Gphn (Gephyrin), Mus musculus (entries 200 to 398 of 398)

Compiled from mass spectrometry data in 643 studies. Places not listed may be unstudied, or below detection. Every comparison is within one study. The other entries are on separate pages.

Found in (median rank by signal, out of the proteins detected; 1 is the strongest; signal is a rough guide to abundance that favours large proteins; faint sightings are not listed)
• gastric epithelial cells  rank 2600 of 4400 (1 study)
• intestinal epithelial cells  rank 3300 of 7300 (1 study)
• thoracic aorta  rank 3500 of 7900 (1 study)
• mini-oocytes  rank 3100 of 6000 (1 study)
• pancreatic cancer cells  rank 3300 of 7100 (1 study)
• embryonic fibroblasts  rank 3200 of 6400 (18 studies, middle half 2500 to 3800)
• MII oocytes  rank 2900 of 5200 (2 studies, 2500 to 3300)
• cultured microglia  rank 3400 of 7000 (1 study)
• spleen B cells  rank 3100 of 5900 (2 studies, 3000 to 3300)
• femur  rank 3300 of 6200 (1 study)
• CD4+ T cells  rank 3400 of 6600 (8 studies, middle half 2800 to 3700)
• somites  rank 3700 of 7500 (1 study)
• late 1-cell embryo  rank 3100 of 5200 (2 studies, 2900 to 3200)
• head  rank 3300 of 5800 (1 study)
• glomerular endothelial cells  rank 2700 of 4000 (1 study)
• pelvis  rank 3400 of 6100 (1 study)
• blood myeloid cells  rank 3300 of 6000 (1 study)
• skin fibroblasts  rank 3200 of 5400 (1 study)
• microglia  rank 3400 of 6100 (8 studies, middle half 2300 to 3500)
• gastruloids  rank 2900 of 4400 (1 study)
• calvarial osteoblasts  rank 3000 of 4800 (1 study)
• anterior presomitic mesoderm  rank 3800 of 7500 (1 study)
• marginal zone B cells  rank 3100 of 4900 (1 study)
• splenic marginal zone B cells  rank 3100 of 4900 (1 study)
• spermatogonia  rank 3400 of 5900 (2 studies, 3100 to 3700)
• late 2-cell embryo  rank 3200 of 5200 (2 studies, 3100 to 3200)
• brain endothelial cells  rank 3300 of 5500 (3 studies, 2800 to 3300)
• aorta  rank 3100 of 4800 (1 study)
• lung adenocarcinoma cells  rank 3400 of 5500 (1 study)
• Hepa 1-6 cells  rank 4200 of 7800 (1 study)
• pericytes  rank 3400 of 5000 (1 study)
• iKras PDAC cells  rank 3500 of 5100 (1 study)
• posterior presomitic mesoderm  rank 4200 of 7400 (1 study)
• splenic red pulp macrophages  rank 4000 of 6400 (1 study)
• bEnd.3 cells  rank 3700 of 5600 (1 study)
• colon epithelium (Mus musculus with Citrobacter rodentium)  rank 4000 of 6300 (1 study)
• γδT17 cells  rank 4000 of 6100 (1 study)
• round spermatids  rank 4300 of 7000 (1 study)
• muscle stem cells  rank 3900 of 5800 (2 studies, 3400 to 4500)
• primary myoblasts  rank 4000 of 6000 (1 study)
• small cell lung cancer cells  rank 4000 of 5700 (1 study)
• lung fibroblasts  rank 4400 of 7100 (1 study)
• pluripotent stem cells  rank 4400 of 7000 (1 study)
• embryonic stem cells  rank 4300 of 6700 (6 studies, 2900 to 5500)
• hematopoietic progenitor cells  rank 4400 of 6600 (1 study)

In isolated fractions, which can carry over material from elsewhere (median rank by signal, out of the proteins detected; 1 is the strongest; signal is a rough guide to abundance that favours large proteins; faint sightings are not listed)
• spinal cord, insoluble fraction  rank 190 of 3800 (1 study)
• cerebral cortex, synaptoneurosomes  rank 410 of 5500 (2 studies, 380 to 440)
• retina, membranes  rank 390 of 4200 (1 study)
• cortical neuron neurites, neurites  rank 440 of 4500 (1 study)
• brain, synaptoneurosomes  rank 440 of 4300 (1 study)
• striatum, synaptosomes  rank 630 of 7800 (1 study)
• hippocampus, cytosol  rank 650 of 7800 (1 study)
• gastrocnemius muscle, soluble fraction  rank 490 of 4300 (1 study)
• hippocampus, synaptosomes  rank 540 of 4800 (5 studies, 300 to 910)
• brain, membranes  rank 500 of 3900 (3 studies, 500 to 790)
• inferior colliculus, synaptosome-enriched P2 fraction  rank 550 of 4700 (1 study)
• cortical neuron soma, soma  rank 630 of 5800 (1 study)
• brain, synaptosomes  rank 350 of 1800 (1 study)
• cerebral cortex, synaptosomes  rank 670 of 6400 (2 studies, 490 to 850)
• cerebral cortex, cytosol  rank 770 of 8200 (1 study)
• liver, cytoplasm  rank 720 of 6600 (1 study)
• hippocampus, FACS-sorted mossy fiber synaptosomes  rank 470 of 2400 (1 study)
• hippocampus, P2 membrane fraction  rank 570 of 2900 (1 study)
• striatum synaptosomes, synaptosomes  rank 540 of 2500 (1 study)
• brain, mitochondria  rank 600 of 3100 (1 study)
• skeletal muscle, cytosol  rank 430 of 1500 (1 study)
• cortical neurons, membranes  rank 540 of 2100 (1 study)
• liver, post-nuclear supernatant  rank 730 of 3800 (1 study)
• hippocampus, synaptic membranes  rank 680 of 2900 (1 study)
• primary hepatocytes, culture medium  rank 700 of 2900 (1 study)
• liver, nuclear extract  rank 1100 of 6500 (1 study)
• synaptosomes  rank 750 of 3000 (1 study)
• frontal cortex, synaptosomes  rank 730 of 2800 (1 study)
• prefrontal cortex, synaptic membranes  rank 780 of 3100 (1 study)
• brain and spinal cord, myelin  rank 1100 of 4400 (1 study)
• mesothelial cells, cytosol  rank 1100 of 4200 (1 study)
• kidney, nuclear extract  rank 1500 of 7200 (1 study)
• bone marrow neutrophils, neutrophil extracellular traps  rank 1400 of 4600 (1 study)
• gonadal white adipocytes, culture medium  rank 1700 of 6900 (1 study)
• brain microvessels, microvascular fragments  rank 2300 of 9100 (1 study)

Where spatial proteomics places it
• cytosol  RAW264.7 cells
• actin-binding proteins  cortical neurons

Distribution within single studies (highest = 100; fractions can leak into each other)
• brain 100, liver 64, kidney 49
• BV-2 cells 100, cultured microglia 55, microglia 30
• brain 100, liver 72, skeletal muscle 51, kidney 48, down to bone marrow 13
• dorsal spinal cord 100, dorsal root ganglion 56, paw skin 25, sciatic nerve 22
• fractions of neural stem cells: cytosol 100, whole 55, nucleus 11
• fractions of 4T1 cells: large extracellular vesicles 100, 2800 g pellet 98, motile vesicles 49, blebbisomes 40, down to small extracellular vesicles 37

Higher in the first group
• LPS + IL-4 stimulation vs naive [primary B cells from mouse lymph nodes, activated in culture]: 4.3-fold (n=3)
• activated vs naive [primary B cells from mouse lymph nodes]: 4.9-fold (n=3)
• LPS and IL-4 (24 h) vs naive [CD19+ B cells sorted from lymph nodes of adult C57BL/6 mice]: 2.6-fold (n=3)
• TLR9 ligand added vs none, in wild-type B cells stimulated with anti-IgM and anti-CD40 [splenic CD23+ B cells from mice, purified and stimulated in vitro]: 1.8-fold (n=4)
• TLR9 ligand added vs none, in Rock1 knockout B cells stimulated with anti-IgM and anti-CD40 [splenic CD23+ B cells from mice, purified and stimulated in vitro]: 1.9-fold (n=4)
• anti-CD40 (40 h) vs naive [B cells purified from lymph nodes of adult C57BL/6 mice]: 2.4-fold (n=3)
• anti-CD40 + IL-4 (40 h) vs naive [B cells purified from lymph nodes of adult C57BL/6 mice]: 3.6-fold (n=3)
• anti-IgM (40 h) vs naive [B cells purified from lymph nodes of adult C57BL/6 mice]: 4-fold (n=3)
• anti-IgM + anti-CD40 (40 h) vs naive [B cells purified from lymph nodes of adult C57BL/6 mice]: 4.3-fold (n=3); this study has 2 more such comparisons
• mTOR inhibitor (5 days) vs normal E4.5 [single pre-implantation mouse embryos]: 1.6-fold (n=4)
• Compound 27 Elovl1 inhibitor (7 days) vs vehicle [membrane fraction of bone marrow cells from INR leukemic mice co-cultured with bone marrow endothelial cells]: 1.7-fold (n=3)
• leukemia with homozygous mutant IL7R vs control pro/pre-B cells [sorted CD45-intermediate B220-intermediate IgM-negative pro- and pre-B cell precursors from bone marrow of mice]: 1.6-fold (n=3)
• CD3/CD28 stimulation for 48 h vs not stimulated, Foxk1 knockout [CD8+ T cells from wild-type mice]: 2.1-fold (n=4)
• Clpp knockout plus Lonp1 knockdown vs control [immortalized mouse embryonic fibroblasts]: 1.5-fold (n=3)
• 120 h vs 0 h [mouse embryonic stem cell-derived gastruloids]: 1.6-fold (n=3)
• 96 h vs 0 h [mouse embryonic stem cell-derived gastruloids]: 1.5-fold (n=3)
• 4 weeks vs 1 week of age [kidney of C57BL/6J mice]: 1.6-fold (n=10)
• NPLC0393 vs no NPLC0393, both with CCl4 [liver of male C57BL/6 mice]: 1.3-fold (n=3)
• 4 weeks vs 1 week of age [liver of C57BL/6J mice]: 1.8-fold (n=10)
• Neisseria OMVs (50 µg/mL, 24 h) vs PBS [mouse macrophages in culture]: 1.7-fold (n=3)
• 4F mini-oocytes (day 21) vs in vivo fully grown oocytes [oocyte-like cells (mini-oocytes) induced in culture from mouse embryonic stem cells vs fully grown oocytes collected from ovaries of mice]: 1.9-fold (n=3)
• 8F mini-oocytes (day 21) vs in vivo fully grown oocytes [oocyte-like cells (mini-oocytes) induced in culture from mouse embryonic stem cells vs fully grown oocytes collected from ovaries of mice]: 1.7-fold (n=3)
• Mov10l1 conditional knockout vs littermate control [testes of adult mice]: 2.3-fold (n=5)

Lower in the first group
• Myc knockout vs control [splenic follicular B cells from mice, sorted and activated in culture with anti-IgM and IL-4 for 24 h]: 1.5-fold (n=3)
• Zbed6 knockout vs wild type [C2C12 mouse myoblast cells]: 1.8-fold
• wild-type C. rodentium-attached cells (6 dpi) vs uninfected [EpCAM+ colonic epithelial cells sorted from distal colon of C57BL/6 mice]: 1.4-fold (n=3)
• CRM12 C. rodentium-attached cells (6 dpi) vs uninfected [EpCAM+ colonic epithelial cells sorted from distal colon of C57BL/6 mice]: 1.5-fold (n=3)
• CYLD-deficient vs wild-type, day 3 of reprogramming [mouse embryonic fibroblasts and early iPSC colonies during reprogramming with Yamanaka factors]: 2.1-fold (n=3)
• CYLD-deficient vs wild-type, day 4 of reprogramming [mouse embryonic fibroblasts and early iPSC colonies during reprogramming with Yamanaka factors]: 2-fold (n=3)
• 48 h of epiblast-like cell induction vs untreated [mouse embryonic stem cells (E14TG2a) differentiated towards epiblast-like cells]: 1.7-fold (n=4)
• COX10 knockout vs wild type [gastrocnemius muscle of adult male mice]: 2.5-fold (n=3)
• unilateral ureteral obstruction vs sham operation [kidney of adult mice]: 3.7-fold (n=5)
• Slc6a6 (TauT) knockout vs wild type [Lin-negative leukemia stem cells sorted from spleens of leukemic mice]: 2.6-fold (n=5)
• DEN-induced tumor vs saline-treated liver [mitochondria isolated from liver of adult C3H/HeJ mice]: 5.5-fold (n=8)
• DEN-induced tumor vs nontumor tissue of DEN-treated mice [mitochondria isolated from liver of adult C3H/HeJ mice]: 2.5-fold (n=9)
• hepatocyte-specific HyD-LIR-Venus expression (Alb-Cre) vs HyD-LIR flox/flox control without Cre [livers of 5-week-old HyD-LIR flox/flox mice]: 1.8-fold
• Apc/Smad4 intestinal cancer cachexia vs wild-type littermates, females [liver of C57BL/6N-background mice]: 1.6-fold (n=2)
• Apc/Smad4 intestinal cancer cachexia vs wild-type littermates, males [liver of C57BL/6N-background mice]: 1.4-fold (n=2)
• SEKI melanoma xenograft cachexia vs tumour-free controls, females [liver of BALB/c nude mice]: 1.5-fold (n=2)
• SEKI melanoma xenograft cachexia vs tumour-free controls, males [liver of BALB/c nude mice]: 1.4-fold (n=2)
• CGI-58 ASO vs control ASO, both on CDAHFD [liver of mice fed a choline-deficient, L-amino acid-defined, high-fat diet]: 1.7-fold (n=6)
• CCl4 vs olive oil control [liver of male C57BL/6 mice]: 1.5-fold (n=3)
• high-fat diet vs regular chow diet, 6 months [liver of Ldlr-deficient mice]: 1.5-fold (n=6)
• valinomycin vs vehicle [mouse NIH-3T3 fibroblasts]: 1.6-fold (n=3)
• early pachytene vs zygotene spermatocytes [sorted male germ cells from mouse testis]: 1.6-fold (n=3)
• high-fat diet vs control diet [visceral white adipose tissue of adult male C57BL/6 mice]: 1.6-fold (n=6)

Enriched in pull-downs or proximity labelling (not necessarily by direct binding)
• SMNDC1 pull-down vs control pull-down [alpha-TC1.6 mouse pancreatic alpha cells]: quantified only in SMNDC1 IP (n=2)
• SMNDC1 pull-down vs control pull-down [beta-TC3 mouse pancreatic beta cells]: quantified only in SMNDC1 IP (n=2)
• anti-gephyrin antibody 3B11 pull-down vs control IgG pull-down [pull-downs with anti-gephyrin or control binders from cortex and hippocampus lysates of adult C57BL/6J mice vs pull-downs with control IgG from cortex and hippocampus lysates of adult C57BL/6J mice]: quantified only in 3B11 antibody (n=3, technical repeats)
• anti-gephyrin DARPin-hFc 27F3 pull-down vs control DARPin E3_5-hFc pull-down [pull-downs with anti-gephyrin or control binders from cortex and hippocampus lysates of adult C57BL/6J mice]: quantified only in DARPin 27F3 (n=3, technical repeats)
• anti-gephyrin DARPin-hFc 27G2 pull-down vs control DARPin E3_5-hFc pull-down [pull-downs with anti-gephyrin or control binders from cortex and hippocampus lysates of adult C57BL/6J mice]: quantified only in DARPin 27G2 (n=3, technical repeats)
• Nex-TurboID vs wild type without TurboID [streptavidin pull-downs of biotinylated proteins from brain of adult mice]: 2.1-fold (n=3)
• AMPK-alpha pull-down vs normal IgG pull-down, after sham injury [immunoprecipitates from lysed sciatic dorsal root ganglia of adult mice]: 7-fold (n=2)
• AMPK-alpha pull-down vs normal IgG pull-down, after sciatic nerve axotomy [immunoprecipitates from lysed sciatic dorsal root ganglia of adult mice]: 8.6-fold (n=2)
• AP-2α pull-down vs control IgG [anti-AP-2α pull-downs from embryonic mouse telencephalon (cortex) lysates vs anti-IgG pull-downs from embryonic mouse telencephalon (cortex) lysates]: quantified only in AP-2α pull-down (n=5)
• anti-GR pull-down vs IgG pull-down, in wild-type cells [anti-GR ChIP pull-downs from mouse embryonic fibroblasts]: quantified only in wild-type GR (n=3)
• TurboID pull-down vs general negative control [TurboID streptavidin pull-downs from mouse embryonic fibroblast cells]: 2.6-fold (n=5)
• anti-α1 IP vs anti-Gria2/3 control IP [immunoprecipitates from mouse hippocampus extract]: 2.4-fold (n=4)
• anti-α5 IP vs anti-Gria2/3 control IP [immunoprecipitates from mouse hippocampus extract]: 10-fold (n=4)
• APEX2 labeling vs APEX2-negative control [streptavidin pull-downs from medial forebrain bundle of adult mice with APEX2 expressed in dopaminergic neurons]: 2.3-fold (n=4)
• anti-α1 IP vs anti-Gria2/3 control IP [immunoprecipitates from mouse olfactory bulb extract]: 2.3-fold (n=4)
• anti-α5 IP vs anti-Gria2/3 control IP [immunoprecipitates from mouse olfactory bulb extract]: 17-fold (n=4)
• R3 peptide pull-down vs A3 control peptide pull-down [pull-downs with biotinylated peptides from sciatic nerve axoplasm of mice]: quantified only in R3 peptide (n=3)
• R4 peptide pull-down vs N4 control peptide pull-down [pull-downs with biotinylated peptides from sciatic nerve axoplasm of mice]: quantified only in R4 peptide (n=3)
• APEX2 labeling vs APEX2-negative control [streptavidin pull-downs from ventral midbrain of adult mice with APEX2 expressed in dopaminergic neurons]: 6.4-fold (n=4)

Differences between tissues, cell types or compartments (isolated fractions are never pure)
• MoVes vs large EVs [extracellular vesicles from mouse 4T1 breast cancer cells]: 2.3-fold lower (n=3)
• brain capillary fraction vs whole brain lysate [Mus musculus]: 6-fold lower (n=4)
• isolated brain endothelial cells vs full brain tissue [Mus musculus]: 5.3-fold lower (n=4)
• dorsal spinal cord vs dorsal root ganglia [Mus musculus]: 1.8-fold higher (n=6)
• BFP-positive vs reporter-negative cells [FACS-sorted cells from mouse embryonic stem cell-derived gastruloids]: 2.2-fold lower (n=3)
• RFP-positive vs reporter-negative cells [FACS-sorted cells from mouse embryonic stem cell-derived gastruloids]: 1.7-fold lower (n=3)
• villi vs crypts, both pair-fed [Mus musculus]: 1.7-fold lower (n=7)
• kidney vs brain [Mus musculus]: 2.1-fold lower (n=2)
• kidney vs brain [Mus musculus]: 1.6-fold lower (n=2)
• kidney vs liver, ZT4 [Mus musculus nuclear extract]: 1.5-fold lower (n=3)
• kidney vs liver, ZT10 [Mus musculus nuclear extract]: 2-fold lower (n=3)
• liver vs brain [Mus musculus]: 1.6-fold lower (n=2)
• lung vs liver, ZT7 [Mus musculus nuclear extract]: 2.7-fold lower (n=3)
• lung vs liver, ZT10 [Mus musculus nuclear extract]: 5.8-fold lower (n=3)
• nucleus vs whole cell input [mouse neural stem cells]: 4.8-fold lower (n=4)
• nucleus vs cytosol [mouse neural stem cells]: 9.1-fold lower (n=4)
• podocytes vs endothelial cells [Mus musculus]: 2.1-fold higher (n=5)
• outer nuclear layer vs photoreceptor segments, in control mice [Mus musculus]: 1.8-fold lower (n=6)

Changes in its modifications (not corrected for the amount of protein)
• S188 phosphorylation (Q8BUV3): insulin stimulation vs no insulin, both untreated [3T3-L1 adipocytes differentiated in culture from fibroblasts]: 2-fold higher (n=4)
• S188 phosphorylation (Q8BUV3): insulin (100 nM, 10 min) vs no insulin, in control cells [mouse 3T3-L1 adipocytes differentiated in culture]: 2.6-fold higher (n=6)
• S188 phosphorylation (Q8BUV3): insulin (100 nM, 10 min) vs no insulin, in dexamethasone-treated cells [mouse 3T3-L1 adipocytes differentiated in culture]: 2.3-fold higher (n=4)
• S188 phosphorylation (Q8BUV3): insulin (100 nM, 10 min) vs no insulin, in MPQ-treated cells [mouse 3T3-L1 adipocytes differentiated in culture]: 2.5-fold higher (n=4)
• S188 phosphorylation (Q8BUV3): insulin (100 nM, 10 min) vs no insulin, in antimycin A-treated cells [mouse 3T3-L1 adipocytes differentiated in culture]: 2.1-fold higher (n=4); this study has 2 more such comparisons
• S188+S194 phosphorylation (Q8BUV3): TrkC D240A;D242A knock-in vs wild type [cortex of 4-6 week-old mice]: 1.5-fold lower (n=4)
• S194 phosphorylation (Q8BUV3): insulin stimulation vs no insulin, both untreated [3T3-L1 adipocytes differentiated in culture from fibroblasts]: 2.1-fold higher (n=4)
• S194 phosphorylation (Q8BUV3): insulin (100 nM, 10 min) vs no insulin, in control cells [mouse 3T3-L1 adipocytes differentiated in culture]: 2.5-fold higher (n=6)
• S194 phosphorylation (Q8BUV3): insulin (100 nM, 10 min) vs no insulin, in dexamethasone-treated cells [mouse 3T3-L1 adipocytes differentiated in culture]: 2.2-fold higher (n=4)
• S194 phosphorylation (Q8BUV3): insulin (100 nM, 10 min) vs no insulin, in MPQ-treated cells [mouse 3T3-L1 adipocytes differentiated in culture]: 2.3-fold higher (n=4)
• S194 phosphorylation (Q8BUV3): insulin (100 nM, 10 min) vs no insulin, in antimycin A-treated cells [mouse 3T3-L1 adipocytes differentiated in culture]: 2-fold higher (n=4); this study has 2 more such comparisons
• S200 phosphorylation (Q8BUV3): JAK2 V617F vs wild-type JAK2, both untreated [mouse Ba/F3 pro-B cells expressing JAK2]: 1.9-fold higher (n=4)
• S270 phosphorylation (Q8BUV3): insulin stimulation vs no insulin, both untreated [3T3-L1 adipocytes differentiated in culture from fibroblasts]: 1.8-fold higher (n=4)
• S270 phosphorylation (Q8BUV3): ruxolitinib and EPO vs EPO alone, wild-type JAK2 [mouse Ba/F3 pro-B cells expressing JAK2]: 1.6-fold higher (n=4)
• S270 phosphorylation (Q8BUV3): P301S (PS19) tauopathy model vs wild type [brain (anterior left hemisphere) of mice]: 1.5-fold higher (n=4)
• S270 phosphorylation (Q8BUV3): day 3 vs day 1 after plating, wild-type Erk1 [mouse NIH3T3 cell clones stably expressing human Erk1]: 4-fold lower (n=3)
• S283 phosphorylation (Q8BUV3): pilocarpine-induced status epilepticus vs mock treatment, both 4 h after, diazepam given to both [hippocampus of adult male C57BL/6N mice]: 1.4-fold lower (n=4)
• S328 phosphorylation (Q8BUV3): norepinephrine (30 min) vs untreated [isolated pancreatic islets of mice]: 1.8-fold lower (n=3)
• S338 phosphorylation (Q8BUV3): high KCl (56 mM, 5 min) vs low KCl (5.6 mM, 5 min) [cultured hippocampal neurons from mouse embryos (DIV21)]: 2.3-fold lower (n=4)
• S338 phosphorylation (Q8BUV3): pilocarpine-induced status epilepticus vs mock treatment, both 4 h after, diazepam given to both [hippocampus of adult male C57BL/6N mice]: 1.3-fold lower (n=4)
• T198 phosphorylation (Q8BUV3): insulin (100 nM, 10 min) vs no insulin, in dexamethasone-treated cells [mouse 3T3-L1 adipocytes differentiated in culture]: 1.6-fold higher (n=4)
• T266 phosphorylation (Q8BUV3): insulin (100 nM, 10 min) vs no insulin, in dexamethasone-treated cells [mouse 3T3-L1 adipocytes differentiated in culture]: 1.7-fold higher (n=4)
• T266 phosphorylation (Q8BUV3): pilocarpine-induced status epilepticus vs mock treatment, both 4 h after, diazepam given to both [hippocampus of adult male C57BL/6N mice]: 1.4-fold lower (n=4)
• T281 phosphorylation (Q8BUV3): pilocarpine-induced status epilepticus vs mock treatment, both 4 h after, diazepam given to both [hippocampus of adult male C57BL/6N mice]: 1.4-fold lower (n=4)
• T286 phosphorylation (Q8BUV3): high KCl (56 mM, 5 min) vs low KCl (5.6 mM, 5 min) [cultured hippocampal neurons from mouse embryos (DIV21)]: 3.6-fold lower (n=4)
• T286 phosphorylation (Q8BUV3): pilocarpine-induced status epilepticus vs mock treatment, both 4 h after, diazepam given to both [hippocampus of adult male C57BL/6N mice]: 1.3-fold lower (n=4)
• T343 phosphorylation (Q8BUV3): high KCl (56 mM, 5 min) vs low KCl (5.6 mM, 5 min) [cultured hippocampal neurons from mouse embryos (DIV21)]: 2.5-fold lower (n=4)
• T343 phosphorylation (Q8BUV3): pilocarpine-induced status epilepticus vs mock treatment, both 4 h after, diazepam given to both [hippocampus of adult male C57BL/6N mice]: 1.3-fold lower (n=4)